Title: Homo sapiens Calcitonin (CALCA) [P01258]

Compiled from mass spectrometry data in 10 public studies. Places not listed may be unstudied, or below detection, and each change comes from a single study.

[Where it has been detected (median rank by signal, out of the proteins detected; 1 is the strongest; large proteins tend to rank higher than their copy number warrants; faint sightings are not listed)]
TT cells [#350 of 8100 (1 study)]
urine [#730 of 2100 (4 studies, 390 to 820)]
thyroid [#760 of 1900 (2 studies, 680 to 830)]
Mast97 cells [#4500 of 8700 (1 study)]

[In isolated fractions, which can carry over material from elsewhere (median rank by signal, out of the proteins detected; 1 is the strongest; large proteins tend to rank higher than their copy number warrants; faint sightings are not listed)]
cerebral organoids, extracellular vesicles [#270 of 1300 (1 study)]
iPSC-derived motor neurons, synaptosomes [#900 of 3300 (1 study)]

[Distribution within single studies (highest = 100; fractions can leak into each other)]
TT cells 100